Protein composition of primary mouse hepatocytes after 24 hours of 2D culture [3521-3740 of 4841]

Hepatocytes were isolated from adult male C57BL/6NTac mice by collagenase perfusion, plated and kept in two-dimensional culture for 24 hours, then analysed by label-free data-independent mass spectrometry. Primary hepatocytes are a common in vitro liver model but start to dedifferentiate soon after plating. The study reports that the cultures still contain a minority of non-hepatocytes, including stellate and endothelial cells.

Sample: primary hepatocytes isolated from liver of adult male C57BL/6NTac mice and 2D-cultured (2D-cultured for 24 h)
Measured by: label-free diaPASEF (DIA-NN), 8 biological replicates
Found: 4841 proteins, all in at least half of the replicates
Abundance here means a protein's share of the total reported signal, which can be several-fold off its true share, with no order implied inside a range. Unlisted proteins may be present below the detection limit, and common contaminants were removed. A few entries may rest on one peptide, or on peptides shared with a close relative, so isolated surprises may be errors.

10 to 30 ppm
{"gene": "Aars2", "accession": "Q14CH7", "protein_name": "Alanine--tRNA ligase, mitochondrial"}
{"gene": "Acot8", "accession": "P58137", "protein_name": "Acyl-coenzyme A thioesterase 8"}
{"gene": "Actr1a", "accession": "P61164", "protein_name": "Alpha-centractin"}
{"gene": "Ada", "accession": "P03958", "protein_name": "Adenosine deaminase"}
{"gene": "Afg1l", "accession": "Q3V384", "protein_name": "AFG1-like ATPase"}
{"gene": "Ahcyl1", "accession": "Q80SW1", "protein_name": "S-adenosylhomocysteine hydrolase-like protein 1"}
{"gene": "Alas1", "accession": "Q8VC19", "protein_name": "5-aminolevulinate synthase, non-specific, mitochondrial"}
{"gene": "Ap1m1", "accession": "P35585", "protein_name": "AP-1 complex subunit mu-1"}
{"gene": "Apip", "accession": "Q9WVQ5", "protein_name": "Methylthioribulose-1-phosphate dehydratase"}
{"gene": "App", "accession": "P12023", "protein_name": "Amyloid-beta precursor protein"}
{"gene": "Appl1", "accession": "Q8K3H0", "protein_name": "DCC-interacting protein 13-alpha"}
{"gene": "Arhgap17", "accession": "Q3UIA2", "protein_name": "Rho GTPase-activating protein 17"}
{"gene": "Arhgap42", "accession": "B2RQE8", "protein_name": "Rho GTPase-activating protein 42"}
{"gene": "Arl6ip1", "accession": "Q9JKW0", "protein_name": "ADP-ribosylation factor-like protein 6-interacting protein 1"}
{"gene": "Atp6v1c1", "accession": "Q9Z1G3", "protein_name": "V-type proton ATPase subunit C 1"}
{"gene": "B3gat3", "accession": "P58158", "protein_name": "Galactosylgalactosylxylosylprotein 3-beta-glucuronosyltransferase 3"}
{"gene": "B3GNT2", "accession": "Q9Z222", "protein_name": "N-acetyllactosaminide beta-1,3-N-acetylglucosaminyltransferase 2"}
{"gene": "Bag5", "accession": "Q8CI32", "protein_name": "BAG family molecular chaperone regulator 5"}
{"gene": "Baz1b", "accession": "Q9Z277", "protein_name": "Tyrosine-protein kinase BAZ1B"}
{"gene": "Bbln", "accession": "P58686", "protein_name": "Bublin coiled-coil protein"}
{"gene": "Bbx", "accession": "Q8VBW5", "protein_name": "HMG box transcription factor BBX"}
{"gene": "Bicd2", "accession": "Q921C5", "protein_name": "Protein bicaudal D homolog 2"}
{"gene": "Birc6", "accession": "O88738", "protein_name": "Dual E2 ubiquitin-conjugating enzyme/E3 ubiquitin-protein ligase BIRC6"}
{"gene": "Bod1l/Bod1", "accession": "E9Q6J5", "protein_name": "Biorientation of chromosomes in cell division protein 1-like 1"}
{"gene": "Bop1", "accession": "P97452", "protein_name": "Ribosome biogenesis protein BOP1"}
{"gene": "Brd7", "accession": "O88665", "protein_name": "Bromodomain-containing protein 7"}
{"gene": "Bub3", "accession": "Q9WVA3", "protein_name": "Mitotic checkpoint protein BUB3"}
{"gene": "C1s1", "accession": "Q8CG14", "protein_name": "Complement C1s-1 subcomponent"}
{"gene": "C8a", "accession": "Q8K182", "protein_name": "Complement component C8 alpha chain"}
{"gene": "Capn1", "accession": "O35350", "protein_name": "Calpain-1 catalytic subunit"}
{"gene": "Cask", "accession": "O70589", "protein_name": "Peripheral plasma membrane protein CASK"}
{"gene": "Ccdc137", "accession": "Q8R0K4", "protein_name": "Coiled-coil domain-containing protein 137"}
{"gene": "Ccdc186", "accession": "Q8C9S4", "protein_name": "Coiled-coil domain-containing protein 186"}
{"gene": "Cdipt", "accession": "Q8VDP6", "protein_name": "CDP-diacylglycerol--inositol 3-phosphatidyltransferase"}
{"gene": "Cep85l", "accession": "A0A1W2P884", "protein_name": "Centrosomal protein of 85 kDa-like"}
{"gene": "Cfap36", "accession": "Q8C6E0", "protein_name": "Cilia- and flagella-associated protein 36"}
{"gene": "Cfh", "accession": "P06909", "protein_name": "Complement factor H"}
{"gene": "Cggbp1", "accession": "Q8BHG9", "protein_name": "CGG triplet repeat-binding protein 1"}
{"gene": "Chlsn", "accession": "Q9CXL3", "protein_name": "Cholesin"}
{"gene": "Cib1", "accession": "Q9Z0F4", "protein_name": "Calcium and integrin-binding protein 1"}
{"gene": "Cideb", "accession": "O70303", "protein_name": "Lipid transferase CIDEB"}
{"gene": "Cobl", "accession": "Q5NBX1", "protein_name": "Protein cordon-bleu"}
{"gene": "Cog5", "accession": "Q8C0L8", "protein_name": "Conserved oligomeric Golgi complex subunit 5"}
{"gene": "Col4a1", "accession": "P02463", "protein_name": "Collagen alpha-1(IV) chain"}
{"gene": "Colec12", "accession": "Q8K4Q8", "protein_name": "Collectin-12"}
{"gene": "Cops5", "accession": "O35864", "protein_name": "COP9 signalosome complex subunit 5"}
{"gene": "Cpsf1", "accession": "Q9EPU4", "protein_name": "Cleavage and polyadenylation specificity factor subunit 1"}
{"gene": "Crtc1", "accession": "Q68ED7", "protein_name": "CREB-regulated transcription coactivator 1"}
{"gene": "Csrp1", "accession": "P97315", "protein_name": "Cysteine and glycine-rich protein 1"}
{"gene": "Ctif", "accession": "Q6PEE2", "protein_name": "CBP80/20-dependent translation initiation factor"}
{"gene": "Cutc", "accession": "Q9D8X1", "protein_name": "Copper homeostasis protein cutC homolog"}
{"gene": "Cyp4a14", "accession": "O35728", "protein_name": "Cytochrome P450 4A14"}
{"gene": "Daxx", "accession": "O35613", "protein_name": "Death domain-associated protein 6"}
{"gene": "Dcaf1", "accession": "Q80TR8", "protein_name": "DDB1- and CUL4-associated factor 1"}
{"gene": "Ddx27", "accession": "Q921N6", "protein_name": "Probable ATP-dependent RNA helicase DDX27"}
{"gene": "Derpc", "accession": "P0CG14", "protein_name": "Decreased expression in renal and prostate cancer protein"}
{"gene": "Dhx30", "accession": "Q99PU8", "protein_name": "ATP-dependent RNA helicase DHX30"}
{"gene": "Dnm3", "accession": "Q8BZ98", "protein_name": "Dynamin-3"}
{"gene": "Dph3", "accession": "Q8K0W9", "protein_name": "Diphthamide biosynthesis protein 3"}
{"gene": "Dph6", "accession": "Q9CQ28", "protein_name": "Diphthine--ammonia ligase"}
{"gene": "Dvl2", "accession": "Q60838", "protein_name": "Segment polarity protein dishevelled homolog DVL-2"}
{"gene": "Eefsec", "accession": "Q9JHW4", "protein_name": "Selenocysteine-specific elongation factor"}
{"gene": "Efr3a", "accession": "Q8BG67", "protein_name": "Protein EFR3 homolog A"}
{"gene": "Eif1b", "accession": "Q9CXU9", "protein_name": "Eukaryotic translation initiation factor 1b"}
{"gene": "Erlec1", "accession": "Q8VEH8", "protein_name": "Endoplasmic reticulum lectin 1"}
{"gene": "Ermp1", "accession": "Q3UVK0", "protein_name": "Endoplasmic reticulum metallopeptidase 1"}
{"gene": "Esrp2", "accession": "Q8K0G8", "protein_name": "Epithelial splicing regulatory protein 2"}
{"gene": "Exog", "accession": "Q8C163", "protein_name": "Nuclease EXOG, mitochondrial"}
{"gene": "Fam117b", "accession": "Q3U3E2", "protein_name": "Protein FAM117B"}
{"gene": "Fam3a", "accession": "Q9D8T0", "protein_name": "Protein FAM3A"}
{"gene": "Fermt2", "accession": "Q8CIB5", "protein_name": "Fermitin family homolog 2"}
{"gene": "Fgd6", "accession": "Q69ZL1", "protein_name": "FYVE, RhoGEF and PH domain-containing protein 6"}
{"gene": "Fgl1", "accession": "Q71KU9", "protein_name": "Fibrinogen-like protein 1"}
{"gene": "Fkbpl", "accession": "O35450", "protein_name": "FK506-binding protein-like"}
{"gene": "Fnbp1", "accession": "Q80TY0", "protein_name": "Formin-binding protein 1"}
{"gene": "Fxr1", "accession": "Q61584", "protein_name": "RNA-binding protein FXR1"}
{"gene": "Gabarapl1", "accession": "Q8R3R8", "protein_name": "Gamma-aminobutyric acid receptor-associated protein-like 1"}
{"gene": "Gls", "accession": "D3Z7P3", "protein_name": "Glutaminase kidney isoform, mitochondrial"}
{"gene": "Gon7", "accession": "P0C8B4", "protein_name": "EKC/KEOPS complex subunit GON7"}
{"gene": "Gopc", "accession": "Q8BH60", "protein_name": "Golgi-associated PDZ and coiled-coil motif-containing protein"}
{"gene": "Gtpbp1", "accession": "O08582", "protein_name": "GTP-binding protein 1"}
{"gene": "Gtpbp4", "accession": "Q99ME9", "protein_name": "GTP-binding protein 4"}
{"gene": "H1-1", "accession": "P43275", "protein_name": "Histone H1.1"}
{"gene": "H2-Q8", "accession": "P14430", "protein_name": "H-2 class I histocompatibility antigen, Q8 alpha chain"}
{"gene": "H2-T23", "accession": "P06339", "protein_name": "H-2 class I histocompatibility antigen, D-37 alpha chain"}
{"gene": "Hdac1/Hdac2", "accession": "O09106", "protein_name": "Histone deacetylase 1"}
{"gene": "Hexb", "accession": "P20060", "protein_name": "Beta-hexosaminidase subunit beta"}
{"gene": "Hint3", "accession": "Q9CPS6", "protein_name": "Adenosine 5'-monophosphoramidase HINT3"}
{"gene": "Hspa14", "accession": "Q99M31", "protein_name": "Heat shock 70 kDa protein 14"}
{"gene": "Iba57", "accession": "Q8CAK1", "protein_name": "Iron-sulfur cluster assembly factor IBA57, mitochondrial"}
{"gene": "Idh3g", "accession": "P70404", "protein_name": "Isocitrate dehydrogenase [NAD] subunit gamma 1, mitochondrial"}
{"gene": "Idnk", "accession": "Q8R0J8", "protein_name": "Probable gluconokinase"}
{"gene": "Igfbp2", "accession": "P47877", "protein_name": "Insulin-like growth factor-binding protein 2"}
{"gene": "Il6st", "accession": "Q00560", "protein_name": "Interleukin-6 receptor subunit beta"}
{"gene": "Inpp5f", "accession": "Q8CDA1", "protein_name": "Phosphatidylinositide phosphatase SAC2"}
{"gene": "Itfg1", "accession": "Q99KW9", "protein_name": "T-cell immunomodulatory protein"}
{"gene": "Jtb", "accession": "O88824", "protein_name": "Protein JTB"}
{"gene": "Kank2", "accession": "Q8BX02", "protein_name": "KN motif and ankyrin repeat domain-containing protein 2"}
{"gene": "Kif13a", "accession": "Q9EQW7", "protein_name": "Kinesin-like protein KIF13A"}
{"gene": "Kif1c/Kif1a/Kif1b", "accession": "O35071", "protein_name": "Kinesin-like protein KIF1C"}
{"gene": "Kif3b", "accession": "Q61771", "protein_name": "Kinesin-like protein KIF3B"}
{"gene": "Klhdc7a", "accession": "A2APT9", "protein_name": "Kelch domain-containing protein 7A"}
{"gene": "Lars2", "accession": "Q8VDC0", "protein_name": "Probable leucine--tRNA ligase, mitochondrial"}
{"gene": "Lpcat3", "accession": "Q91V01", "protein_name": "Lysophospholipid acyltransferase 5"}
{"gene": "Lsm12", "accession": "Q9D0R8", "protein_name": "Protein LSM12"}
{"gene": "Lss", "accession": "Q8BLN5", "protein_name": "Lanosterol synthase"}
{"gene": "Mad1l1", "accession": "Q9WTX8", "protein_name": "Mitotic spindle assembly checkpoint protein MAD1"}
{"gene": "Magix", "accession": "Q4KL35", "protein_name": "PDZ domain-containing protein MAGIX"}
{"gene": "Man1a2", "accession": "P39098", "protein_name": "Mannosyl-oligosaccharide 1,2-alpha-mannosidase IB"}
{"gene": "Marcksl1", "accession": "P28667", "protein_name": "MARCKS-related protein"}
{"gene": "Masp1", "accession": "P98064", "protein_name": "Mannan-binding lectin serine protease 1"}
{"gene": "Mblac1", "accession": "Q8BWY4", "protein_name": "Metallo-beta-lactamase domain-containing protein 1"}
{"gene": "Med28", "accession": "Q920D3", "protein_name": "Mediator of RNA polymerase II transcription subunit 28"}
{"gene": "Med30", "accession": "Q9CQI9", "protein_name": "Mediator of RNA polymerase II transcription subunit 30"}
{"gene": "Mlxipl", "accession": "Q99MZ3", "protein_name": "Carbohydrate-responsive element-binding protein"}
{"gene": "Mnat1", "accession": "P51949", "protein_name": "CDK-activating kinase assembly factor MAT1"}
{"gene": "Mov10", "accession": "P23249", "protein_name": "Putative helicase MOV-10"}
{"gene": "Mpdz", "accession": "Q8VBX6", "protein_name": "Multiple PDZ domain protein"}
{"gene": "Mrc1", "accession": "Q61830", "protein_name": "Macrophage mannose receptor 1"}
{"gene": "Mtnd1", "accession": "P03888", "protein_name": "NADH-ubiquinone oxidoreductase chain 1"}
{"gene": "Mtpap", "accession": "Q9D0D3", "protein_name": "Poly(A) RNA polymerase, mitochondrial"}
{"gene": "Mtrfr", "accession": "Q80VP5", "protein_name": "Mitochondrial translation release factor in rescue"}
{"gene": "Naa50", "accession": "Q6PGB6", "protein_name": "N-alpha-acetyltransferase 50"}
{"gene": "Nat10", "accession": "Q8K224", "protein_name": "RNA cytidine acetyltransferase"}
{"gene": "Nceh1", "accession": "Q8BLF1", "protein_name": "Neutral cholesterol ester hydrolase 1"}
{"gene": "Ncoa5", "accession": "Q91W39", "protein_name": "Nuclear receptor coactivator 5"}
{"gene": "Ncor2", "accession": "Q9WU42", "protein_name": "Nuclear receptor corepressor 2"}
{"gene": "Nfya", "accession": "P23708", "protein_name": "Nuclear transcription factor Y subunit alpha"}
{"gene": "Nif3l1", "accession": "Q9EQ80", "protein_name": "NIF3-like protein 1"}
{"gene": "Nop14", "accession": "Q8R3N1", "protein_name": "Nucleolar protein 14"}
{"gene": "Nrbp1", "accession": "Q99J45", "protein_name": "Nuclear receptor-binding protein"}
{"gene": "Nubpl", "accession": "Q9CWD8", "protein_name": "Iron-sulfur cluster transfer protein NUBPL"}
{"gene": "Nudcd1", "accession": "Q6PIP5", "protein_name": "NudC domain-containing protein 1"}
{"gene": "Pard3", "accession": "Q99NH2", "protein_name": "Partitioning defective 3 homolog"}
{"gene": "Parp1", "accession": "P11103", "protein_name": "Poly [ADP-ribose] polymerase 1"}
{"gene": "Paxbp1", "accession": "P58501", "protein_name": "PAX3- and PAX7-binding protein 1"}
{"gene": "Pelp1", "accession": "Q9DBD5", "protein_name": "Proline-, glutamic acid- and leucine-rich protein 1"}
{"gene": "Phrf1", "accession": "A6H619", "protein_name": "PHD and RING finger domain-containing protein 1"}
{"gene": "Pi4ka", "accession": "E9Q3L2", "protein_name": "Phosphatidylinositol 4-kinase alpha"}
{"gene": "Pi4kb", "accession": "Q8BKC8", "protein_name": "Phosphatidylinositol 4-kinase beta"}
{"gene": "Plac8", "accession": "Q9JI48", "protein_name": "Placenta-specific gene 8 protein"}
{"gene": "Plin4", "accession": "O88492", "protein_name": "Perilipin-4"}
{"gene": "Polb", "accession": "Q8K409", "protein_name": "DNA polymerase beta"}
{"gene": "Polr2i", "accession": "P60898", "protein_name": "DNA-directed RNA polymerase II subunit RPB9"}
{"gene": "Ppp2r2a", "accession": "Q6P1F6", "protein_name": "Serine/threonine-protein phosphatase 2A 55 kDa regulatory subunit B alpha isoform"}
{"gene": "Ppp2r5a", "accession": "Q6PD03", "protein_name": "Serine/threonine-protein phosphatase 2A 56 kDa regulatory subunit alpha isoform"}
{"gene": "Proc", "accession": "P33587", "protein_name": "Vitamin K-dependent protein C"}
{"gene": "Prpf18", "accession": "Q8BM39", "protein_name": "Pre-mRNA-splicing factor 18"}
{"gene": "Prpf8", "accession": "Q99PV0", "protein_name": "Pre-mRNA-processing-splicing factor 8"}
{"gene": "Psmd8", "accession": "Q9CX56", "protein_name": "26S proteasome non-ATPase regulatory subunit 8"}
{"gene": "Psph", "accession": "Q99LS3", "protein_name": "Phosphoserine phosphatase"}
{"gene": "Ptpn11", "accession": "P35235", "protein_name": "Tyrosine-protein phosphatase non-receptor type 11"}
{"gene": "Ptprj", "accession": "Q64455", "protein_name": "Receptor-type tyrosine-protein phosphatase eta"}
{"gene": "Q8BGC1", "accession": "Q8BGC1", "protein_name": "UPF0489 protein C5orf22 homolog"}
{"gene": "Rab3gap1", "accession": "Q80UJ7", "protein_name": "Rab3 GTPase-activating protein catalytic subunit"}
{"gene": "Rab5if", "accession": "Q9CQT9", "protein_name": "GEL complex subunit OPTI"}
{"gene": "Rad50", "accession": "P70388", "protein_name": "DNA repair protein RAD50"}
{"gene": "Rbsn", "accession": "Q80Y56", "protein_name": "Rabenosyn-5"}
{"gene": "Rdh13", "accession": "Q8CEE7", "protein_name": "Retinol dehydrogenase 13"}
{"gene": "Rere", "accession": "Q80TZ9", "protein_name": "Arginine-glutamic acid dipeptide repeats protein"}
{"gene": "Ring1", "accession": "O35730", "protein_name": "E3 ubiquitin-protein ligase RING1"}
{"gene": "Rnaseh2c", "accession": "Q9CQ18", "protein_name": "Ribonuclease H2 subunit C"}
{"gene": "Rnf125", "accession": "Q9D9R0", "protein_name": "E3 ubiquitin-protein ligase RNF125"}
{"gene": "Rnf20", "accession": "Q5DTM8", "protein_name": "E3 ubiquitin-protein ligase BRE1A"}
{"gene": "Rpap3", "accession": "Q9D706", "protein_name": "RNA polymerase II-associated protein 3"}
{"gene": "Rpf2", "accession": "Q9JJ80", "protein_name": "Ribosome production factor 2 homolog"}
{"gene": "Rtf1", "accession": "A2AQ19", "protein_name": "RNA polymerase-associated protein RTF1 homolog"}
{"gene": "Sap18", "accession": "O55128", "protein_name": "Histone deacetylase complex subunit SAP18"}
{"gene": "Sash1", "accession": "P59808", "protein_name": "SAM and SH3 domain-containing protein 1"}
{"gene": "Scfd2", "accession": "Q8BTY8", "protein_name": "Sec1 family domain-containing protein 2"}
{"gene": "Sdr39u1", "accession": "Q5M8N4", "protein_name": "Epimerase family protein SDR39U1"}
{"gene": "Sdsl", "accession": "Q8R238", "protein_name": "Serine dehydratase-like"}
{"gene": "Sec23b", "accession": "Q9D662", "protein_name": "Protein transport protein Sec23B"}
{"gene": "Septin11", "accession": "Q8C1B7", "protein_name": "Septin-11"}
{"gene": "Serpina3m/Serpina3n", "accession": "Q03734", "protein_name": "Serine protease inhibitor A3M"}
{"gene": "Sf3b6", "accession": "P59708", "protein_name": "Splicing factor 3B subunit 6"}
{"gene": "Slc12a7", "accession": "Q9WVL3", "protein_name": "Solute carrier family 12 member 7"}
{"gene": "Slc25a17", "accession": "O70579", "protein_name": "Peroxisomal membrane protein PMP34"}
{"gene": "Slc38a2", "accession": "Q8CFE6", "protein_name": "Sodium-coupled neutral amino acid symporter 2"}
{"gene": "Slc4a2", "accession": "P13808", "protein_name": "Anion exchange protein 2"}
{"gene": "Slk", "accession": "O54988", "protein_name": "STE20-like serine/threonine-protein kinase"}
{"gene": "Smad2/Smad3/Smad9", "accession": "Q62432", "protein_name": "Mothers against decapentaplegic homolog 2"}
{"gene": "Smu1", "accession": "Q3UKJ7", "protein_name": "WD40 repeat-containing protein SMU1"}
{"gene": "Snrpd1", "accession": "P62315", "protein_name": "Small nuclear ribonucleoprotein Sm D1"}
{"gene": "Sowahb", "accession": "Q8BZW2", "protein_name": "Ankyrin repeat domain-containing protein SOWAHB"}
{"gene": "Sowahc", "accession": "Q8C0J6", "protein_name": "Ankyrin repeat domain-containing protein SOWAHC"}
{"gene": "Spg7", "accession": "Q3ULF4", "protein_name": "Mitochondrial inner membrane m-AAA protease component paraplegin"}
{"gene": "Srbd1", "accession": "Q497V5", "protein_name": "S1 RNA-binding domain-containing protein 1"}
{"gene": "St3gal4", "accession": "Q91Y74", "protein_name": "CMP-N-acetylneuraminate-beta-galactosamide-alpha-2,3-sialyltransferase 4"}
{"gene": "Stk3/Stk4", "accession": "Q9JI10", "protein_name": "Serine/threonine-protein kinase 3"}
{"gene": "Strn3", "accession": "Q9ERG2", "protein_name": "Striatin-3"}
{"gene": "Sugct", "accession": "Q7TNE1", "protein_name": "Succinyl-CoA:glutarate CoA-transferase"}
{"gene": "Synj1", "accession": "Q8CHC4", "protein_name": "Synaptojanin-1"}
{"gene": "Taf6", "accession": "Q62311", "protein_name": "Transcription initiation factor TFIID subunit 6"}
{"gene": "Taf7", "accession": "Q9R1C0", "protein_name": "Transcription initiation factor TFIID subunit 7"}
{"gene": "Taf8", "accession": "Q9EQH4", "protein_name": "Transcription initiation factor TFIID subunit 8"}
{"gene": "Taf9", "accession": "Q8VI33", "protein_name": "Transcription initiation factor TFIID subunit 9"}
{"gene": "Tcea3", "accession": "P23881", "protein_name": "Transcription elongation factor A protein 3"}
{"gene": "Tgoln1", "accession": "Q62313", "protein_name": "Trans-Golgi network integral membrane protein 1"}
{"gene": "Thop1", "accession": "Q8C1A5", "protein_name": "Thimet oligopeptidase"}
{"gene": "Tmub1", "accession": "Q9JMG3", "protein_name": "Transmembrane and ubiquitin-like domain-containing protein 1"}
{"gene": "Tmx3", "accession": "Q8BXZ1", "protein_name": "Protein disulfide-isomerase TMX3"}
{"gene": "Trmt10c", "accession": "Q3UFY8", "protein_name": "tRNA methyltransferase 10 homolog C"}
{"gene": "Tsc22d3", "accession": "Q9Z2S7", "protein_name": "TSC22 domain family protein 3"}
{"gene": "Ttc17", "accession": "E9PVB5", "protein_name": "Tetratricopeptide repeat protein 17"}
{"gene": "Uba5", "accession": "Q8VE47", "protein_name": "Ubiquitin-like modifier-activating enzyme 5"}
{"gene": "Ubtd2", "accession": "Q6PGH0", "protein_name": "Ubiquitin domain-containing protein 2"}
{"gene": "Usp7", "accession": "Q6A4J8", "protein_name": "Ubiquitin carboxyl-terminal hydrolase 7"}
{"gene": "Vamp7", "accession": "P70280", "protein_name": "Vesicle-associated membrane protein 7"}
{"gene": "Vcam1", "accession": "P29533", "protein_name": "Vascular cell adhesion protein 1"}
{"gene": "Vps29", "accession": "Q9QZ88", "protein_name": "Vacuolar protein sorting-associated protein 29"}
{"gene": "Vps72", "accession": "Q62481", "protein_name": "Vacuolar protein sorting-associated protein 72 homolog"}
{"gene": "Vti1a", "accession": "O89116", "protein_name": "Vesicle transport through interaction with t-SNAREs homolog 1A"}
{"gene": "Xpnpep1", "accession": "Q6P1B1", "protein_name": "Xaa-Pro aminopeptidase 1"}
{"gene": "Zbtb20", "accession": "Q8K0L9", "protein_name": "Zinc finger and BTB domain-containing protein 20"}
{"gene": "Zfand3", "accession": "Q497H0", "protein_name": "AN1-type zinc finger protein 3"}
{"gene": "Zfp91", "accession": "Q62511", "protein_name": "E3 ubiquitin-protein ligase ZFP91"}
{"gene": "Zfyve19", "accession": "Q9DAZ9", "protein_name": "Abscission/NoCut checkpoint regulator"}
{"gene": "Znf318", "accession": "Q99PP2", "protein_name": "Zinc finger protein 318"}
{"gene": "Znf622", "accession": "Q91VY9", "protein_name": "Cytoplasmic 60S subunit biogenesis factor ZNF622"}